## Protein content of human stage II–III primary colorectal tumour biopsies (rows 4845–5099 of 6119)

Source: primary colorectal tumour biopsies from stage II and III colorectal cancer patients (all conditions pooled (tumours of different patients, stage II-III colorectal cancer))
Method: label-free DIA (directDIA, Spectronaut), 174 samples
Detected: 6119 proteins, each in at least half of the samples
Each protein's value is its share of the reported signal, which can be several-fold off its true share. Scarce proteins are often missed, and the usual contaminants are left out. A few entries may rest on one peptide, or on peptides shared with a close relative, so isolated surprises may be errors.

PPP1R14B Protein phosphatase 1 regulatory subunit 14B [Q96C90]; 35 ppm
L3HYPDH Trans-3-hydroxy-L-proline dehydratase [Q96EM0]; 35 ppm
CA12 Carbonic anhydrase 12 [O43570]; 35 ppm
CPA1 Carboxypeptidase A1 [P15085]; 35 ppm
TPX2 Targeting protein for Xklp2 [Q9ULW0]; 35 ppm
IFRD2 Interferon-related developmental regulator 2 [Q12894]; 35 ppm
EPN3 Epsin-3 [Q9H201]; 35 ppm
RNF31 E3 ubiquitin-protein ligase RNF31 [Q96EP0]; 35 ppm
BSPRY B box and SPRY domain-containing protein [Q5W0U4]; 35 ppm
CHMP2A Charged multivesicular body protein 2a [O43633]; 35 ppm
SNX8 Sorting nexin-8 [Q9Y5X2]; 35 ppm
INTS13 Integrator complex subunit 13 [Q9NVM9]; 35 ppm
DNHD1 Dynein heavy chain domain-containing protein 1 [Q96M86]; 35 ppm
PLEKHG3 Pleckstrin homology domain-containing family G member 3 [A1L390]; 35 ppm
MYD88 Myeloid differentiation primary response protein MyD88 [Q99836]; 35 ppm
SIRT5 NAD-dependent protein deacylase sirtuin-5, mitochondrial [Q9NXA8]; 35 ppm
RNF214 RING finger protein 214 [Q8ND24]; 35 ppm
PITPNM1 Membrane-associated phosphatidylinositol transfer protein 1 [O00562]; 35 ppm
SRBD1 S1 RNA-binding domain-containing protein 1 [Q8N5C6]; 35 ppm
KDM3B Lysine-specific demethylase 3B [Q7LBC6]; 35 ppm
TGOLN2 Trans-Golgi network integral membrane protein 2 [O43493]; 35 ppm
COL10A1 Collagen alpha-1(X) chain [Q03692]; 35 ppm
IVNS1ABP Influenza virus NS1A-binding protein [Q9Y6Y0]; 35 ppm
HAAO 3-hydroxyanthranilate 3,4-dioxygenase [P46952]; 35 ppm
DNM1 Dynamin-1 [Q05193]; 35 ppm
DMAP1 DNA methyltransferase 1-associated protein 1 [Q9NPF5]; 35 ppm
CUSTOS Protein CUSTOS [Q96C57]; 35 ppm
VARS2 Valine--tRNA ligase, mitochondrial [Q5ST30]; 35 ppm
SMIM11 Small integral membrane protein 11 [P58511]; 35 ppm
SYNJ2 Synaptojanin-2 [O15056]; 35 ppm
DLG3 Disks large homolog 3 [Q92796]; 35 ppm
PPP6R1 Serine/threonine-protein phosphatase 6 regulatory subunit 1 [Q9UPN7]; 35 ppm
XYLT2 Xylosyltransferase 2 [Q9H1B5]; 35 ppm
RSL24D1 Probable ribosome biogenesis protein RLP24 [Q9UHA3]; 35 ppm
ANKS1A Ankyrin repeat and SAM domain-containing protein 1A [Q92625]; 34 ppm
ITGAL Integrin alpha-L [P20701]; 34 ppm
DNPH1 5-hydroxymethyl-dUMP N-hydrolase [O43598]; 34 ppm
QKI KH domain-containing RNA-binding protein QKI [Q96PU8]; 34 ppm
COMMD6 COMM domain-containing protein 6 [Q7Z4G1]; 34 ppm
CTSL Procathepsin L [P07711]; 34 ppm
KRI1 Protein KRI1 homolog [Q8N9T8]; 34 ppm
ZMPSTE24 CAAX prenyl protease 1 homolog [O75844]; 34 ppm
MMTAG2 Multiple myeloma tumor-associated protein 2 [Q9BU76]; 34 ppm
TMEM126B Complex I assembly factor TMEM126B, mitochondrial [Q8IUX1]; 34 ppm
STX3 Syntaxin-3 [Q13277]; 34 ppm
DOCK5 Dedicator of cytokinesis protein 5 [Q9H7D0]; 34 ppm
TBC1D10B TBC1 domain family member 10B [Q4KMP7]; 34 ppm
VPS39 Vam6/Vps39-like protein [Q96JC1]; 34 ppm
NPM3 Nucleoplasmin-3 [O75607]; 34 ppm
CLIC2 Chloride intracellular channel protein 2 [O15247]; 34 ppm
PEX6 Peroxisomal ATPase PEX6 [Q13608]; 34 ppm
ASCC1 Activating signal cointegrator 1 complex subunit 1 [Q8N9N2]; 34 ppm
SMAP Small acidic protein [O00193]; 34 ppm
SMPDL3B Acid sphingomyelinase-like phosphodiesterase 3b [Q92485]; 34 ppm
MFAP1 Microfibrillar-associated protein 1 [P55081]; 34 ppm
CLK2 Dual specificity protein kinase CLK2 [P49760]; 34 ppm
SNCA Alpha-synuclein [P37840]; 34 ppm
OMA1 Metalloendopeptidase OMA1, mitochondrial [Q96E52]; 34 ppm
CHTOP Chromatin target of PRMT1 protein [Q9Y3Y2]; 34 ppm
TBCK TBC domain-containing protein kinase-like protein [Q8TEA7]; 34 ppm
SLX9 Ribosome biogenesis protein SLX9 homolog [Q9NSI2]; 34 ppm
UGT1A9/UGT1A8 UDP-glucuronosyltransferase 1A9 [O60656]; 34 ppm
MRPL33 Large ribosomal subunit protein bL33m [O75394]; 34 ppm
NDUFA6 NADH dehydrogenase [ubiquinone] 1 alpha subcomplex subunit 6 [P56556]; 34 ppm
DIP2A Disco-interacting protein 2 homolog A [Q14689]; 34 ppm
CD177 CD177 antigen [Q8N6Q3]; 34 ppm
MAP2K3 Dual specificity mitogen-activated protein kinase kinase 3 [P46734]; 34 ppm
KLC1 Kinesin light chain 1 [Q07866]; 34 ppm
DPM3 Dolichol-phosphate mannosyltransferase subunit 3 [Q9P2X0]; 34 ppm
RASA1 Ras GTPase-activating protein 1 [P20936]; 34 ppm
CNOT6L CCR4-NOT transcription complex subunit 6-like [Q96LI5]; 34 ppm
CHMP6 Charged multivesicular body protein 6 [Q96FZ7]; 34 ppm
MRPS14 Small ribosomal subunit protein uS14m [O60783]; 34 ppm
MED14 Mediator of RNA polymerase II transcription subunit 14 [O60244]; 34 ppm
FNBP1 Formin-binding protein 1 [Q96RU3]; 34 ppm
LPIN1 Phosphatidate phosphatase LPIN1 [Q14693]; 34 ppm
OMP Olfactory marker protein [P47874]; 34 ppm
PHF3 PHD finger protein 3 [Q92576]; 34 ppm
GPC4 Glypican-4 [O75487]; 34 ppm
CEP170B Centrosomal protein of 170 kDa protein B [Q9Y4F5]; 34 ppm
ACAP2 Arf-GAP with coiled-coil, ANK repeat and PH domain-containing protein 2 [Q15057]; 34 ppm
RAC2 Ras-related C3 botulinum toxin substrate 2 [P15153]; 34 ppm
ABCC10 ATP-binding cassette sub-family C member 10 [Q5T3U5]; 34 ppm
UEVLD Ubiquitin-conjugating enzyme E2 variant 3 [Q8IX04]; 34 ppm
MTHFS 5-formyltetrahydrofolate cyclo-ligase [P49914]; 34 ppm
COMMD3 COMM domain-containing protein 3 [Q9UBI1]; 34 ppm
TERF2IP Telomeric repeat-binding factor 2-interacting protein 1 [Q9NYB0]; 34 ppm
PTRHD1 Putative peptidyl-tRNA hydrolase PTRHD1 [Q6GMV3]; 34 ppm
CHMP2B Charged multivesicular body protein 2b [Q9UQN3]; 34 ppm
IGHD Immunoglobulin heavy constant delta [P01880]; 34 ppm
PHACTR4 Phosphatase and actin regulator 4 [Q8IZ21]; 34 ppm
OTUD6B Deubiquitinase OTUD6B [Q8N6M0]; 34 ppm
UBE2L6 Ubiquitin/ISG15-conjugating enzyme E2 L6 [O14933]; 33 ppm
NQO2 Ribosyldihydronicotinamide dehydrogenase [quinone] [P16083]; 33 ppm
KIF13A Kinesin-like protein KIF13A [Q9H1H9]; 33 ppm
ADPGK ADP-dependent glucokinase [Q9BRR6]; 33 ppm
NUDT4 Diphosphoinositol polyphosphate phosphohydrolase 2 [Q9NZJ9]; 33 ppm
GSK3B Glycogen synthase kinase-3 beta [P49841]; 33 ppm
MMAA Methylmalonic aciduria type A protein, mitochondrial [Q8IVH4]; 33 ppm
TNS2 Tensin-2 [Q63HR2]; 33 ppm
TOX4 TOX high mobility group box family member 4 [O94842]; 33 ppm
ATPAF2 ATP synthase mitochondrial F1 complex assembly factor 2 [Q8N5M1]; 33 ppm
LRRC20 Leucine-rich repeat-containing protein 20 [Q8TCA0]; 33 ppm
RTN4IP1 NAD(P)H oxidoreductase RTN4IP1, mitochondrial [Q8WWV3]; 33 ppm
PCK1 Phosphoenolpyruvate carboxykinase, cytosolic [GTP] [P35558]; 33 ppm
SFT2D3 Vesicle transport protein SFT2C [Q587I9]; 33 ppm
MRPS18A Large ribosomal subunit protein mL66 [Q9NVS2]; 33 ppm
SNX15 Sorting nexin-15 [Q9NRS6]; 33 ppm
LRCH4 Leucine-rich repeat and calponin homology domain-containing protein 4 [O75427]; 33 ppm
EPN2 Epsin-2 [O95208]; 33 ppm
SUMF1 Formylglycine-generating enzyme [Q8NBK3]; 33 ppm
PIN1 Peptidyl-prolyl cis-trans isomerase NIMA-interacting 1 [Q13526]; 33 ppm
STAMBPL1 AMSH-like protease [Q96FJ0]; 33 ppm
CCDC126 Coiled-coil domain-containing protein 126 [Q96EE4]; 33 ppm
APOL1 Apolipoprotein L1 [O14791]; 33 ppm
TBCC Tubulin-specific chaperone C [Q15814]; 33 ppm
NDUFAF5 Arginine-hydroxylase NDUFAF5, mitochondrial [Q5TEU4]; 33 ppm
EGLN1 Egl nine homolog 1 [Q9GZT9]; 33 ppm
NAA20 N-alpha-acetyltransferase 20 [P61599]; 33 ppm
CDK1 Cyclin-dependent kinase 1 [P06493]; 33 ppm
FAM91A1 Protein FAM91A1 [Q658Y4]; 33 ppm
PDGFRA Platelet-derived growth factor receptor alpha [P16234]; 33 ppm
P3H3 Prolyl 3-hydroxylase 3 [Q8IVL6]; 33 ppm
SPG21 Maspardin [Q9NZD8]; 33 ppm
ANKZF1 tRNA endonuclease ANKZF1 [Q9H8Y5]; 33 ppm
TOR2A Torsin-2A [Q5JU69]; 33 ppm
ZNF593 Zinc finger protein 593 [O00488]; 33 ppm
TRIOBP TRIO and F-actin-binding protein [Q9H2D6]; 33 ppm
CCDC9 Coiled-coil domain-containing protein 9 [Q9Y3X0]; 33 ppm
TMPRSS2 Transmembrane protease serine 2 [O15393]; 33 ppm
TTPAL Alpha-tocopherol transfer protein-like [Q9BTX7]; 33 ppm
DHRS3 Short-chain dehydrogenase/reductase 3 [O75911]; 33 ppm
ANTXR1 Anthrax toxin receptor 1 [Q9H6X2]; 33 ppm
HSD17B7 3-keto-steroid reductase/17-beta-hydroxysteroid dehydrogenase 7 [P56937]; 33 ppm
ARSA Arylsulfatase A [P15289]; 33 ppm
INPP5K Inositol polyphosphate 5-phosphatase K [Q9BT40]; 33 ppm
WDR55 WD repeat-containing protein 55 [Q9H6Y2]; 33 ppm
HEXIM1 Protein HEXIM1 [O94992]; 33 ppm
BRD3 Bromodomain-containing protein 3 [Q15059]; 33 ppm
TXNIP Thioredoxin-interacting protein [Q9H3M7]; 33 ppm
UTP25 U3 small nucleolar RNA-associated protein 25 homolog [Q68CQ4]; 33 ppm
IGLV3-12 Immunoglobulin lambda variable 3-12 [A0A075B6K2]; 33 ppm
DHRS1 Dehydrogenase/reductase SDR family member 1 [Q96LJ7]; 33 ppm
ZDHHC5 Palmitoyltransferase ZDHHC5 [Q9C0B5]; 33 ppm
SCRN2 Secernin-2 [Q96FV2]; 33 ppm
SLC15A4 Solute carrier family 15 member 4 [Q8N697]; 33 ppm
CCDC93 Coiled-coil domain-containing protein 93 [Q567U6]; 32 ppm
TPBG Trophoblast glycoprotein [Q13641]; 32 ppm
RGS3 Regulator of G-protein signaling 3 [P49796]; 32 ppm
RNASEH2B Ribonuclease H2 subunit B [Q5TBB1]; 32 ppm
SCLY Selenocysteine lyase [Q96I15]; 32 ppm
DNAJB12 DnaJ homolog subfamily B member 12 [Q9NXW2]; 32 ppm
CCDC51 Mitochondrial potassium channel [Q96ER9]; 32 ppm
GTPBP6 Putative GTP-binding protein 6 [O43824]; 32 ppm
EIF2AK3 Eukaryotic translation initiation factor 2-alpha kinase 3 [Q9NZJ5]; 32 ppm
DAXX Death domain-associated protein 6 [Q9UER7]; 32 ppm
PVR Poliovirus receptor [P15151]; 32 ppm
VIPAS39 Spermatogenesis-defective protein 39 homolog [Q9H9C1]; 32 ppm
LTV1 Protein LTV1 homolog [Q96GA3]; 32 ppm
NDUFB2 NADH dehydrogenase [ubiquinone] 1 beta subcomplex subunit 2, mitochondrial [O95178]; 32 ppm
RMDN2 Regulator of microtubule dynamics protein 2 [Q96LZ7]; 32 ppm
SNAPC5 snRNA-activating protein complex subunit 5 [O75971]; 32 ppm
ARFGAP3 ADP-ribosylation factor GTPase-activating protein 3 [Q9NP61]; 32 ppm
CEBPB CCAAT/enhancer-binding protein beta [P17676]; 32 ppm
DDX28 Probable ATP-dependent RNA helicase DDX28 [Q9NUL7]; 32 ppm
FAM210A Protein FAM210A [Q96ND0]; 32 ppm
ARID1A AT-rich interactive domain-containing protein 1A [O14497]; 32 ppm
ELF1 ETS-related transcription factor Elf-1 [P32519]; 32 ppm
BCAS1 Breast carcinoma-amplified sequence 1 [O75363]; 32 ppm
CSNK1G1 Casein kinase I isoform gamma-1 [Q9HCP0]; 32 ppm
CRELD2 Protein disulfide isomerase CRELD2 [Q6UXH1]; 32 ppm
HCCS Holocytochrome c-type synthase [P53701]; 32 ppm
FLYWCH2 FLYWCH family member 2 [Q96CP2]; 32 ppm
CWC27 Spliceosome-associated protein CWC27 homolog [Q6UX04]; 32 ppm
QRSL1 Glutamyl-tRNA(Gln) amidotransferase subunit A, mitochondrial [Q9H0R6]; 32 ppm
ADAM17 Disintegrin and metalloproteinase domain-containing protein 17 [P78536]; 32 ppm
COL28A1 Collagen alpha-1(XXVIII) chain [Q2UY09]; 32 ppm
KIF1B Kinesin-like protein KIF1B [O60333]; 32 ppm
NOL8 Nucleolar protein 8 [Q76FK4]; 32 ppm
CAPN6 Calpain-6 [Q9Y6Q1]; 32 ppm
MLKL Mixed lineage kinase domain-like protein [Q8NB16]; 32 ppm
BOLA3 BolA-like protein 3 [Q53S33]; 32 ppm
RBKS Ribokinase [Q9H477]; 32 ppm
RNASEL 2-5A-dependent ribonuclease [Q05823]; 32 ppm
COX11 Cytochrome c oxidase assembly protein COX11, mitochondrial [Q9Y6N1]; 32 ppm
NOC3L Nucleolar complex protein 3 homolog [Q8WTT2]; 32 ppm
PTX3 Pentraxin-related protein PTX3 [P26022]; 32 ppm
RFX1 MHC class II regulatory factor RFX1 [P22670]; 32 ppm
AKTIP AKT-interacting protein [Q9H8T0]; 32 ppm
MVK Mevalonate kinase [Q03426]; 32 ppm
SIGLEC5 Sialic acid-binding Ig-like lectin 5 [O15389]; 32 ppm
RAB31 Ras-related protein Rab-31 [Q13636]; 32 ppm
TMBIM6 Bax inhibitor 1 [P55061]; 32 ppm
NSMCE4A Non-structural maintenance of chromosomes element 4 homolog A [Q9NXX6]; 32 ppm
SPEN Msx2-interacting protein [Q96T58]; 31 ppm
CACTIN Splicing factor Cactin [Q8WUQ7]; 31 ppm
CHD1 Chromodomain-helicase-DNA-binding protein 1 [O14646]; 31 ppm
NUFIP2 FMR1-interacting protein NUFIP2 [Q7Z417]; 31 ppm
ARID2 AT-rich interactive domain-containing protein 2 [Q68CP9]; 31 ppm
EXOSC1 Exosome complex component CSL4 [Q9Y3B2]; 31 ppm
BNIP2/ATCAY BCL2/adenovirus E1B 19 kDa protein-interacting protein 2 [Q12982]; 31 ppm
BAZ2A Bromodomain adjacent to zinc finger domain protein 2A [Q9UIF9]; 31 ppm
INO80 Chromatin-remodeling ATPase INO80 [Q9ULG1]; 31 ppm
OXNAD1 Oxidoreductase NAD-binding domain-containing protein 1 [Q96HP4]; 31 ppm
SYNPO Synaptopodin [Q8N3V7]; 31 ppm
NOS3 Nitric oxide synthase 3 [P29474]; 31 ppm
MARCHF5 E3 ubiquitin-protein ligase MARCHF5 [Q9NX47]; 31 ppm
CHPT1 Cholinephosphotransferase 1 [Q8WUD6]; 31 ppm
PON2 Serum paraoxonase/arylesterase 2 [Q15165]; 31 ppm
EHMT2 Histone-lysine N-methyltransferase EHMT2 [Q96KQ7]; 31 ppm
PHKA2 Phosphorylase b kinase regulatory subunit alpha, liver isoform [P46019]; 31 ppm
TC2N Tandem C2 domains nuclear protein [Q8N9U0]; 31 ppm
LARP4 La-related protein 4 [Q71RC2]; 31 ppm
OARD1 ADP-ribose glycohydrolase OARD1 [Q9Y530]; 31 ppm
PARG Poly(ADP-ribose) glycohydrolase [Q86W56]; 31 ppm
ADCK1 AarF domain-containing protein kinase 1 [Q86TW2]; 31 ppm
BPTF Nucleosome-remodeling factor subunit BPTF [Q12830]; 31 ppm
RETREG3 Reticulophagy regulator 3 [Q86VR2]; 31 ppm
ACE2 Angiotensin-converting enzyme 2 [Q9BYF1]; 31 ppm
IYD Iodotyrosine deiodinase 1 [Q6PHW0]; 31 ppm
ATP11A Phospholipid-transporting ATPase IH [P98196]; 31 ppm
FYTTD1 UAP56-interacting factor [Q96QD9]; 31 ppm
MICALL2 MICAL-like protein 2 [Q8IY33]; 31 ppm
OTUD4 OTU domain-containing protein 4 [Q01804]; 31 ppm
ROMO1 Reactive oxygen species modulator 1 [P60602]; 31 ppm
BUD13 BUD13 homolog [Q9BRD0]; 31 ppm
BDH2 Dehydrogenase/reductase SDR family member 6 [Q9BUT1]; 31 ppm
CETN2 Centrin-2 [P41208]; 31 ppm
LCP2 Lymphocyte cytosolic protein 2 [Q13094]; 31 ppm
TRIM47 E3 ubiquitin-protein ligase TRIM47 [Q96LD4]; 31 ppm
EPM2AIP1 EPM2A-interacting protein 1 [Q7L775]; 31 ppm
PPP1R21 Protein phosphatase 1 regulatory subunit 21 [Q6ZMI0]; 31 ppm
SDF4 45 kDa calcium-binding protein [Q9BRK5]; 31 ppm
SETD7 Histone-lysine N-methyltransferase SETD7 [Q8WTS6]; 31 ppm
FBXL20 F-box/LRR-repeat protein 20 [Q96IG2]; 31 ppm
CYP4F2 Cytochrome P450 4F2 [P78329]; 31 ppm
DCAF11 DDB1- and CUL4-associated factor 11 [Q8TEB1]; 31 ppm
CD14 Monocyte differentiation antigen CD14 [P08571]; 30 ppm
PPM1B Protein phosphatase 1B [O75688]; 30 ppm
ODR4 Protein odr-4 homolog [Q5SWX8]; 30 ppm
NACA4P Putative nascent polypeptide-associated complex subunit alpha-like protein [Q9BZK3]; 30 ppm
FNDC3B Fibronectin type III domain-containing protein 3B [Q53EP0]; 30 ppm
ST6GAL1 Beta-galactoside alpha-2,6-sialyltransferase 1 [P15907]; 30 ppm
THEM4 Acyl-coenzyme A thioesterase THEM4 [Q5T1C6]; 30 ppm
BET1L BET1-like protein [Q9NYM9]; 30 ppm
SRA1 Steroid receptor RNA activator 1 [Q9HD15]; 30 ppm
TLE3 Transducin-like enhancer protein 3 [Q04726]; 30 ppm
SETDB1 Histone-lysine N-methyltransferase SETDB1 [Q15047]; 30 ppm
CIAO1 Probable cytosolic iron-sulfur protein assembly protein CIAO1 [O76071]; 30 ppm
CHD3 Chromodomain-helicase-DNA-binding protein 3 [Q12873]; 30 ppm
POLR3D DNA-directed RNA polymerase III subunit RPC4 [P05423]; 30 ppm
SIRT3 NAD-dependent protein deacetylase sirtuin-3, mitochondrial [Q9NTG7]; 30 ppm
SPRYD7 SPRY domain-containing protein 7 [Q5W111]; 30 ppm
PHF14 PHD finger protein 14 [O94880]; 30 ppm
USP28 Ubiquitin carboxyl-terminal hydrolase 28 [Q96RU2]; 30 ppm